== XP_020951713.1, vesicle-associated membrane protein-associated protein A isoform X2, Sus scrofa ==

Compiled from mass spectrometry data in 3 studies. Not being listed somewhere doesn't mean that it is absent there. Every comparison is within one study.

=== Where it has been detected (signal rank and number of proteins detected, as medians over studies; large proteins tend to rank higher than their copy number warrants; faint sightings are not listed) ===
- muscle satellite cells  no. 260 of 2700 (1 study)
- skeletal muscle  no. 560 of 1400 (1 study)
- heart  no. 740 of 1700 (1 study)
- skeletal muscle (thigh)  no. 880 of 1700 (1 study)
- skeletal muscle (upper arm)  no. 910 of 1600 (1 study)